## Plasmodium falciparum PF3D7_0616300 (Uncharacterized protein) [C6KT04]

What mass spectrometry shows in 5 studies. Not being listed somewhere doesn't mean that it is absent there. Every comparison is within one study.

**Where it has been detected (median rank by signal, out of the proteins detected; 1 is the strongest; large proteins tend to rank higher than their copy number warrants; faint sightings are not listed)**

  cultured cells (Plasmodium falciparum with Homo sapiens)	#860 of 2500 (1 study)
  gametocytes	#1100 of 4300 (1 study)
  cultured cells	#1200 of 3800 (2 studies, 1100 to 1300)
  asexual blood stage (Plasmodium falciparum with Homo sapiens)	#1500 of 5900 (1 study)

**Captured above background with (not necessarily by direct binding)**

  Md1-TurboID with biotin vs untagged wild type [streptavidin pull-downs from Plasmodium falciparum NF54 gametocytes]: quantified only in Md1-TurboID +biotin (n=3)